Title: Valylphenylalanine

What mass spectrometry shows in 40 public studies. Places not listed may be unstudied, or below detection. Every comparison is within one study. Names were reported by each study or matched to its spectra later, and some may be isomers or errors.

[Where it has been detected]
* feces (Mus musculus)  9 studies
* stool (Homo sapiens)  3 studies
* feces (Homo sapiens)  3 studies
* several tissues (Allium macrostemon)  1 study
* plant tissue (Arundina graminifolia)  1 study
* plant tissue (Astragalus membranaceus)  1 study
* cultured cells (Bifidobacterium longum)  1 study
* ground meat (Bos taurus)  1 study
* plant tissue (Cucurbita moschata)  1 study
* plant extract (Cyrtopodium glutiniferum)  1 study
* RKO cells (Homo sapiens)  1 study
* A549 cells (Homo sapiens)  1 study
* A549 cells (Homo sapiens with Rickettsia parkeri)  1 study
* blood plasma (Homo sapiens)  1 study
* plant tissue (Lycium chinense)  1 study
* silage (Medicago sativa)  1 study
* small intestine contents (Mus musculus)  1 study
* small intestine (Mus musculus)  1 study
* duodenum content (Mus musculus)  1 study
* small intestinal content (Mus musculus)  1 study
* cecum (Mus musculus)  1 study
* colon (Mus musculus)  1 study
* duodenum (Mus musculus)  1 study
* ileum (Mus musculus)  1 study
* jejunum (Mus musculus)  1 study
* stomach (Mus musculus)  1 study
* heart (Mus musculus)  1 study
* kidney (Mus musculus)  1 study
* liver (Mus musculus)  1 study
* spleen (Mus musculus)  1 study
* white adipose tissue (Mus musculus)  1 study
* small intestine lumen (Mus sp.)  1 study
* fruit (Phoenix dactylifera)  1 study
* plant tissue (Pinellia ternata)  1 study
* plant tissue (Platycodon grandiflorus)  1 study
* cultured cells (Pseudomonas aeruginosa)  1 study
* feces (Rattus norvegicus)  1 study
* plant tissue (Scutellaria barbata)  1 study
* plant tissue (Sesbania cannabina)  1 study
* cultured cells (Streptomyces nojiriensis)  1 study
* feces (microbial community with Mus musculus)  1 study
* vinegar (microbial community)  1 study
* cereal vinegar sediment (microbial community)  1 study
* prepared food (food metagenome)  1 study

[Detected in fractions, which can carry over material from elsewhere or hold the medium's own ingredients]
* cultured cells, culture medium (Staphylococcus aureus)  2 studies
* root exudate (Avena barbata)  1 study